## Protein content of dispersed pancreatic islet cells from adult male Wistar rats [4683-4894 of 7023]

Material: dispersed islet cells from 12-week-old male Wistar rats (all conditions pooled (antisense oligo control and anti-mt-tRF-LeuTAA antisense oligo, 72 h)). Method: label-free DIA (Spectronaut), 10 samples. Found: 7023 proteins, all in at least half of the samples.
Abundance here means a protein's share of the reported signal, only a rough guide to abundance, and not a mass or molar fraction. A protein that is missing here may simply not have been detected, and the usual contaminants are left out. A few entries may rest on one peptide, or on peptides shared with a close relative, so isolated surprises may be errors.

| symbol | protein | share (ppm) |
| --- | --- | --- |
| Adcy6 | Adenylate cyclase type 6 | 8.4 |
| Hdac2 | Histone deacetylase 2 | 8.4 |
| Rnf13 | E3 ubiquitin-protein ligase RNF13 | 8.4 |
| Rbbp6 | RB-binding protein 6, ubiquitin ligase | 8.4 |
| Edem2 | alpha-1,2-Mannosidase | 8.4 |
| Sco1 | Similar to SCO cytochrome oxidase deficient homolog 1 (Yeast) (Predicted) | 8.4 |
| Gne | Bifunctional UDP-N-acetylglucosamine 2-epimerase/N-acetylmannosamine kinase | 8.4 |
| RGD1561149 | Similar to mKIAA1522 protein | 8.4 |
| Pcbp3 | Poly(rC)-binding protein 3 | 8.4 |
| Rras | Ras-related protein R-Ras | 8.4 |
| Taf4 | TATA-box binding protein associated factor 4 | 8.4 |
| Tmem209 | Transmembrane protein 209 | 8.4 |
| Myo15a | Myosin XVA | 8.4 |
| Mef2d | Myocyte-specific enhancer factor 2D | 8.3 |
| Vps37a | Similar to DNA segment, Chr 8, ERATO Doi 531, expressed, isoform CRA_c | 8.3 |
| Lrrc1 | Leucine-rich repeat-containing 1 | 8.3 |
| Fam173a | Adenine nucleotide translocase lysine methyltransferase | 8.3 |
| Rgs17 | Regulator of G-protein signaling 17 (Predicted), isoform CRA_a | 8.3 |
| Msi1 | RNA-binding protein Musashi homolog 1 | 8.3 |
| Frrs1 | Ferric-chelate reductase 1 | 8.3 |
| Rab34 | Ras-related protein Rab-34 | 8.3 |
| Syf2 | Pre-mRNA-splicing factor SYF2 | 8.3 |
| Ifit3 | Interferon-induced protein with tetratricopeptide repeats 3 | 8.3 |
| Rp2 | Protein XRP2 | 8.3 |
| Mrps14 | Mitochondrial ribosomal protein S14 | 8.3 |
| Lrch3 | Leucine-rich repeats and calponin homology domain-containing 3 | 8.3 |
| Klhl9 | Kelch-like 9 (Drosophila) | 8.3 |
| Commd1 | COMM domain-containing protein 1 | 8.3 |
| Eml4 | EMAP-like 4 | 8.3 |
| Cdc37l1 | Hsp90 co-chaperone Cdc37-like 1 | 8.2 |
| Chmp2b | Charged multivesicular body protein 2B | 8.2 |
| Sp110 | Sp110 nuclear body protein | 8.2 |
| Txnl4b | Thioredoxin-like protein | 8.2 |
| Dbr1 | Debranching RNA lariats 1 | 8.2 |
| Tbl1xr1 | TBL1X receptor 1 | 8.2 |
| Castor2 | Cytosolic arginine sensor for mTORC1 subunit 2 | 8.2 |
| Usp48 | Ubiquitinyl hydrolase 1 | 8.2 |
| Nap1l5 | Nucleosome assembly protein 1-like 5 | 8.2 |
| Bicd1 | BICD cargo adaptor 1 | 8.2 |
| Armh3 | Armadillo-like helical domain-containing 3 | 8.2 |
| Tbc1d20 | TBC1 domain family, member 20 | 8.1 |
| Rictor | RPTOR-independent companion of MTOR, complex 2 | 8.1 |
| Spata5 | Spermatogenesis associated 5 (Predicted), isoform CRA_a | 8.1 |
| Smim20 | Small integral membrane protein 20 | 8.1 |
| Cbfb | Core-binding factor subunit beta | 8.1 |
| Smug1 | Single-strand selective monofunctional uracil-DNA glycosylase | 8.1 |
| Cisd3 | CDGSH iron sulfur domain 3 | 8.1 |
| Cnot6l | Poly(A)-specific ribonuclease | 8.1 |
| Pom121 | Nuclear envelope pore membrane protein POM 121 | 8.1 |
| Cdkn2c | Cyclin-dependent kinase inhibitor 2C | 8.1 |
| Fbxo4 | F-box only protein 4 (Predicted) | 8.1 |
| Slc25a42 | Mitochondrial coenzyme A transporter SLC25A42 | 8.1 |
| Akap1 | A kinase (PRKA) anchor protein 1, isoform CRA_b | 8.1 |
| Kank2 | KN motif and ankyrin repeat domain-containing protein 2 | 8 |
| Trappc9 | Trafficking protein particle complex 9 | 8 |
| Ak6 | Adenylate kinase isoenzyme 6 | 8 |
| Txnl4a | Thioredoxin-like protein | 8 |
| Zfand1 | Uncharacterized protein RGD1309519_predicted | 8 |
| Mtmr3 | Phosphatidylinositol-3,5-bisphosphate 3-phosphatase MTMR3 | 8 |
| Slc12a2 | Solute carrier family 12 member 2 | 8 |
| Slc7a8 | Large neutral amino acids transporter small subunit 2 | 8 |
| Smarcd1 | SWI/SNF related, matrix associated, actin dependent regulator of chromatin, subfamily d, member 1 (Predicted) | 8 |
| Rab19 | Ras-related protein Rab-19 | 8 |
| Serinc1 | Serine incorporator 1 | 8 |
| Tle5 | TLE family member 5 | 8 |
| Rell1 | RELT-like 1 | 8 |
| Cwc22 | CWC22 spliceosome-associated protein homolog | 8 |
| Ramac | RNA guanine-7 methyltransferase-activating subunit | 8 |
| Cep43 | Centrosomal protein 43 | 8 |
| Brd3 | Bromodomain containing 3 (Predicted), isoform CRA_b | 8 |
| Ap1s3 | AP complex subunit sigma | 8 |
| Sh3gl2 | Endophilin-A1 | 7.9 |
| Cbll1 | RING-type E3 ubiquitin transferase | 7.9 |
| Cnot4 | CCR4-NOT transcription complex, subunit 4 | 7.9 |
| Abcc5 | ATP-binding cassette sub-family C member 5 | 7.9 |
| Nop10 | Nucleolar protein 10 | 7.9 |
| Mtmr1 | Phosphatidylinositol-3,5-bisphosphate 3-phosphatase | 7.9 |
| Raph1 | Ras association (RalGDS/AF-6) and pleckstrin homology domains 1 | 7.9 |
| Ndel1 | Nuclear distribution protein nudE-like 1 | 7.9 |
| Fads2 | Acyl-CoA 6-desaturase | 7.8 |
| Frzb | Frizzled-related protein 1 | 7.8 |
| Lpin1 | Phosphatidate phosphatase | 7.8 |
| Cfap20 | Cilia- and flagella-associated protein 20 | 7.8 |
| Abhd13 | Abhydrolase domain-containing 13 | 7.8 |
| Galnt14 | Polypeptide N-acetylgalactosaminyltransferase | 7.8 |
| Sbno1 | Protein strawberry notch homolog 1 | 7.8 |
| Inip | SOSS complex subunit C | 7.8 |
| Mtpap | Mitochondrial poly(A) polymerase | 7.8 |
| Ccnt1 | Cyclin-T1 | 7.8 |
| Tmem104 | Transmembrane protein 104 | 7.8 |
| B4galt3 | Beta-1,4-galactosyltransferase 3 | 7.8 |
| Ss18 | SS18 subunit of BAF chromatin-remodeling complex | 7.8 |
| Scamp5 | Secretory carrier-associated membrane protein | 7.8 |
| Akap2 | A-kinase anchor protein 2 | 7.8 |
| Mgmt | Methylated-DNA--protein-cysteine methyltransferase | 7.8 |
| Tcp11l1 | T-complex 11-like 1 | 7.8 |
| Sergef | Secretion-regulating guanine nucleotide exchange factor | 7.7 |
| Fam126b | Family with sequence similarity 126, member B | 7.7 |
| Pard3 | Partitioning defective 3 homolog | 7.7 |
| Phkg2 | Phosphorylase b kinase gamma catalytic chain, liver/testis isoform | 7.7 |
| Ppan | Peter pan homolog | 7.7 |
| Ints10 | Integrator complex subunit 10 | 7.7 |
| Prpf39 | Pre-mRNA-processing factor 39 | 7.7 |
| Btaf1 | B-TFIID TATA-box-binding protein-associated factor 1 | 7.7 |
| Stim2 | Stromal interaction molecule 2 | 7.7 |
| Rilpl1 | RILP-like protein 1 | 7.7 |
| Zgpat | Zinc finger CCCH-type with G patch domain-containing protein | 7.7 |
| Timm8b | Mitochondrial import inner membrane translocase subunit Tim8 B | 7.7 |
| Bloc1s5 | Biogenesis of lysosome-related organelles complex 1 subunit 5 | 7.7 |
| Ercc4 | ERCC4 domain-containing protein | 7.6 |
| Bst2 | Bone marrow stromal antigen 2 | 7.6 |
| Ireb2 | Iron-responsive element-binding protein 2 | 7.6 |
| Tarsl2 | Threonyl-tRNA synthetase | 7.6 |
| Gria2 | Glutamate receptor | 7.6 |
| Slc25a51 | Mitochondrial nicotinamide adenine dinucleotide transporter SLC25A51 | 7.6 |
| Kcnk1 | Potassium channel subfamily K member 1 | 7.6 |
| Ikbip | Inhibitor of nuclear factor kappa-B kinase-interacting protein | 7.6 |
| Sdad1 | Protein SDA1 homolog | 7.6 |
| Mier1 | Mesoderm induction early response protein 1 | 7.6 |
| Efr3a | EFR3 homolog A | 7.6 |
| Xpnpep3 | Xaa-Pro aminopeptidase 3 | 7.5 |
| Tmem258b | Transmembrane protein 258 | 7.5 |
| Morc2 | MORC family CW-type zinc finger 2 | 7.5 |
| Ctif | Cap-binding complex-dependent translation initiation factor | 7.5 |
| Rab8b | Ras-related protein Rab-8B | 7.5 |
| Pex11b | Peroxisomal biogenesis factor 11 beta | 7.5 |
| Atf2 | Cyclic AMP-dependent transcription factor ATF-2 | 7.5 |
| Cers5 | Ceramide synthase 5 | 7.5 |
| Pip4k2b | Phosphatidylinositol 5-phosphate 4-kinase type-2 beta | 7.5 |
| Add2 | Beta-adducin | 7.5 |
| Rbms1 | RNA-binding motif, single-stranded-interacting protein 1 | 7.4 |
| Myo15b | Myosin XVB | 7.4 |
| Stk11 | Serine/threonine-protein kinase STK11 | 7.4 |
| Btbd11 | BTB domain-containing 11 | 7.4 |
| Rnf123 | E3 ubiquitin-protein ligase RNF123 | 7.4 |
| Wipi2 | WD repeat domain phosphoinositide-interacting protein 2 | 7.4 |
| M0R6W5 | Uncharacterized protein | 7.4 |
| Foxa2 | Hepatocyte nuclear factor 3-beta | 7.4 |
| Snrnp27 | U4/U6.U5 small nuclear ribonucleoprotein 27 kDa protein | 7.4 |
| Furin | Furin | 7.4 |
| Dcaf11 | DDB1- and CUL4-associated factor 11 | 7.4 |
| Yipf3 | Protein YIPF3 | 7.4 |
| Oxnad1 | Oxidoreductase NAD-binding domain containing 1 (Predicted), isoform CRA_a | 7.4 |
| Ptov1 | Prostate tumor-overexpressed gene 1 protein homolog | 7.4 |
| Gtf3c3 | General transcription factor IIIC subunit 3 | 7.4 |
| Fig4 | FIG4 phosphoinositide 5-phosphatase | 7.3 |
| Igfbp2 | Insulin-like growth factor-binding protein 2 | 7.3 |
| Usp20 | Ubiquitin carboxyl-terminal hydrolase | 7.3 |
| Rbm42 | RNA-binding protein 42 | 7.3 |
| Fbxo38 | F-box protein 38 | 7.3 |
| Pwp2 | PWP2, small subunit processome component | 7.3 |
| A0A0G2K6S0 | Bis(monoacylglycero)phosphate synthase CLN5 | 7.3 |
| Pcmtd2 | Protein-L-isoaspartate (D-aspartate) O-methyltransferase domain containing 2 (Predicted), isoform CRA_b | 7.3 |
| Irf6 | Interferon regulatory factor 6 | 7.3 |
| Mcm7 | DNA replication licensing factor MCM7 | 7.3 |
| Derpc | Decreased expression in renal and prostate cancer protein | 7.3 |
| Trmt61a | tRNA (adenine(58)-N(1))-methyltransferase catalytic subunit TRMT61A | 7.3 |
| Lpin3 | Phosphatidate phosphatase | 7.3 |
| Dffa | DNA fragmentation factor subunit alpha | 7.3 |
| Kcnma1 | BK channel | 7.3 |
| Ranbp6 | RAN-binding protein 6 | 7.3 |
| Ctbp2 | C-terminal-binding protein 2 | 7.3 |
| Nova2 | NOVA alternative-splicing regulator 2 | 7.3 |
| Aplp1 | Amyloid beta precursor-like protein 1 | 7.3 |
| Cwc27 | Spliceosome-associated protein CWC27 homolog | 7.3 |
| Heg1 | Heart development protein with EGF-like domains 1 | 7.3 |
| Camsap1 | Calmodulin-regulated spectrin-associated protein 1 | 7.3 |
| Anapc2 | Anaphase-promoting complex subunit 2 | 7.2 |
| Ubtd1 | Ubiquitin domain-containing protein 1 | 7.2 |
| Jmjd6 | Bifunctional arginine demethylase and lysyl-hydroxylase JMJD6 | 7.2 |
| Ncoa1 | Nuclear receptor coactivator | 7.2 |
| Psmd10 | 26S proteasome non-ATPase regulatory subunit 10 | 7.2 |
| Rrp36 | Ribosomal RNA-processing 36 | 7.2 |
| Tns1 | Tensin 1 | 7.2 |
| Fam8a1 | Family with sequence similarity 8, member A1 | 7.2 |
| Mul1 | RING-type E3 ubiquitin transferase | 7.2 |
| Lars2 | Leucyl-tRNA synthetase | 7.2 |
| Chdh | Choline dehydrogenase, mitochondrial | 7.2 |
| Txndc11 | Thioredoxin domain-containing 11 | 7.2 |
| LOC100909750 | Tyrosine-protein kinase | 7.2 |
| Fggy | FGGY carbohydrate kinase domain-containing | 7.2 |
| Imp4 | U3 small nucleolar ribonucleoprotein protein IMP4 | 7.2 |
| Setd6 | N-lysine methyltransferase SETD6 | 7.2 |
| Vhl | von Hippel-Lindau disease tumor suppressor | 7.2 |
| Herc1 | HECT and RLD domain-containing E3 ubiquitin protein ligase family member 1 | 7.2 |
| Pou2f1 | POU domain, class 2, transcription factor 1 | 7.2 |
| Utp18 | UTP18 small subunit processome component | 7.1 |
| Pccb | Propionyl coenzyme A carboxylase, beta polypeptide | 7.1 |
| Micos10 | MICOS complex subunit Mic10 | 7.1 |
| Zfp706 | Zinc finger protein 706 | 7.1 |
| A1cf | APOBEC1 complementation factor | 7.1 |
| Naa30 | N(alpha)-acetyltransferase 30, NatC catalytic subunit | 7.1 |
| Lpcat1 | Lysophosphatidylcholine acyltransferase 1 | 7.1 |
| Mtrf1l | Peptide chain release factor 1-like, mitochondrial | 7.1 |
| Nipbl | Nipped-B protein | 7.1 |
| Tff3 | Trefoil factor 3 | 7.1 |
| Tspan31 | Tetraspanin-31 | 7.1 |
| Nadsyn1 | Glutamine-dependent NAD(+) synthetase | 7.1 |
| Nle1 | Notchless protein homolog 1 | 7.1 |
| Ascc1 | Activating signal cointegrator 1 complex subunit 1 | 7.1 |
| Pym1 | PYM homolog 1, exon junction complex-associated factor | 7.1 |
| Mrpl48 | Mitochondrial ribosomal protein L48 | 7.1 |
| Zyg11b | Zyg-11 family member B, cell cycle regulator | 7.1 |
| Anks4b | Ankyrin repeat and sterile alpha motif domain-containing 4B | 7.1 |
| Zkscan1 | Zinc finger protein with KRAB and SCAN domains 1 | 7.1 |
| Rab25 | RAB25, member RAS oncogene family | 7.1 |
| Foxred1 | FAD-dependent oxidoreductase domain containing 1 | 7 |
| Sumo2 | Small ubiquitin-related modifier 2 | 7 |
| Angel2 | Angel homolog 2 | 7 |
| H2afy2 | Core histone macro-H2A | 7 |
| Znf830 | Zinc finger protein 830 | 7 |
| Cul9 | Cullin 9 | 7 |